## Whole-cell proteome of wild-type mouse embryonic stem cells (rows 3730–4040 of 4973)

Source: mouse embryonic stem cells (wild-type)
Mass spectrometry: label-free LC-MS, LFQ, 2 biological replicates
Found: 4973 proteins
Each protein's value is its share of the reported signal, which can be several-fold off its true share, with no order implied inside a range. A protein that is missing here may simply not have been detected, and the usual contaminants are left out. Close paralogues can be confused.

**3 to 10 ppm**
Abcb1b/Abcb1a
Abcg2
Abhd12
Actr5
Aebp2
Akap10
Aldh1b1
Alg5
Amdhd2
Anapc10
Ankrd10
Ankrd13a
Araf
Arhgap21
Arhgap23
Arhgap35
Arhgdib
Arid1b
Arvcf
As3mt
Atad2b
Atf2
Atg3
Atl3
Atpaf1
Bag4
Banp
Bcl10
Borcs5
Brd9
Brwd1
Cadm1
Caprin2
Cbs
Cbx2
Cc2d1a
Ccdc137
Ccdc14
Ccnl1
Ccnt2
Cct6b
Cdc26
Cemip2
Cenpc
Cenpq
Cep41
Chmp2b
Cks1b
Clp1
Cmc1
Cnpy3
Cog6
Cog8
Commd3
Coq6
Cpne1
Cpt1a
Cr1l
Cul4a
Dck
Dctn3
Dctn6
Dennd4c
Dglucy
Dnajc5
Dr1
Dsp
Dtl
Eaf1
Elf2
Epb41l1
Esco2
Fads2
Fam107b
Fam32a
Fastkd5
Fbxo7
Fbxw11
Fcsk
Fdft1
Fech
Fgd1
Fhod1
Firrm
Flot2
Fnbp1
Gatb
Gatd1
Gdpgp1
Gid8
Gla
Glb1
Glmn
Gm17067
Gnaq
Gng2
Gnpat
Gnpda2
Gtf2h4
Hacd3
Haus7
Hdhd5
Hira
Hmgn2
Hmgxb4
Hsd17b14
Hsd17b8
Hypk
Iah1
Ice2
Ints14
Ints8
Itga5
Jagn1
Kansl3
Kif14
Kif1b
Kit
Knstrn
Lamp2
Lamtor4
Lcp1
Ldlr
Leprot
Lsm1
Lsr
Lzic
Map3k7
Map7d2
Mapk7
Mapkapk3
Mdp1
Med30
Med7
Mettl2
Mex3a
Mgme1
Mien1
Mipep
Mis12
Mis18a
Mospd2
Mpg
Mpp7
Mrm3
Mrpl10
Mrpl17
Mrpl20
Mrpl24
Mrpl50
Mrpl54
Mrps11
Mt2
Mtmr12
Mtnd5
Mtrr
Mtss1
Myo6
Myzap
Nadk
Nagpa
Nanog
Ndrg2
Ndufa3
Ndufb7
Ndufv3
Nectin2
Nek4
Nfkb1
Nfxl1
Nkap
Nol12
Nopchap1
Npat
Nradd
Nrf1
Nsmce3
Nt5c
Ntpcr
Nup42
Osbpl8
Ovca2
Oxsm
Pafah1b2
Palm
Pank2
Pecam1
Peg3
Pex1
Piezo1
Pigs
Pikfyve
Pip4p1
Pisd
Pkp2
Pla2g15
Plcd1
Pls1
Plxna1
Pmf1
Polb
Polr3c
Polrmt
Pop4
Pot1
Ppip5k2
Ppp1r9b
Ppp2r5e
Praf2
Prepl
Ptpn12
Ptprf
Q3TQI7, Splicing factor C9orf78 homolog
Q3TTL0, Uncharacterized protein C3orf38 homolog
Q5XFZ0, UPF0711 protein C18orf21 homolog
Qprt
Rabep2
Ranbp17
Rbbp9
Rbm42
Rbmx2
Reep5
Rlig1
Rmnd5a
Rnf25
Rnf34
RO60
Rpp40
Rps6ka3
Rpusd3
Rrn3
Samd4b
Sar1b
Sbf1
Scaf1
Scamp2
Sco1
Sdf4
Sephs2
Septin10
Septin6
Sfxn3
Slc44a1
Slc4a7
Slmap
Smap1
Smarcal1
Smg6
Snx17
Snx4
Sparc
Specc1l
Sra1
Stat1
Stau2
Strip1
Stx3
Stx8
Suds3
Syf2
Syk
Taf1c
Taf5
Tbce
Tfe3
Tgif1
Tgoln1/Tgoln2
Ticrr
Timm10b
Tmem230
Tonsl
Top3a
Tp53bp2
Tpd52l1
Tpp1
Tram1
Trim2
Trim32
Trmt11
Tsen34
Tst
Ttc39b
Ttc9c
Tuba3a
Tubgcp4
Tyw1
Ubp1
Ubr3
Ufm1
Usf1
Vkorc1l1
Wac
Wdr44
Wdr45b
Wdr55
Wdr62
Wdr83
Wnk3
Wrnip1
Xpnpep3
Xrn1
Yeats4
Yipf5
Zc3hav1l
Zdhhc13/Zdhhc17
Zfp809
Zfp936
Zmym3
Znf423
Znf655
Zscan26